Title: Felis catus Apolipoprotein B (APOB) [A0ABI7X5H2]

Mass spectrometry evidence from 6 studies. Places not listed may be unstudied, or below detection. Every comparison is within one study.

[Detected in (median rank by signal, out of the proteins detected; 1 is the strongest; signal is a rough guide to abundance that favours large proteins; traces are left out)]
  blood serum | rank 12 of 860 (2 studies, 7 to 18)
  renal medulla | rank 570 of 2400 (1 study)
  connective tissue | rank 640 of 1800 (1 study)

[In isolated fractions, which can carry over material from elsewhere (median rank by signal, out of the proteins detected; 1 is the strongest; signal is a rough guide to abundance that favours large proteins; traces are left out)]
  kidney, amyloid fibril extract | rank 45 of 390 (1 study)
  blood plasma, extracellular vesicles | rank 30 of 120 (1 study)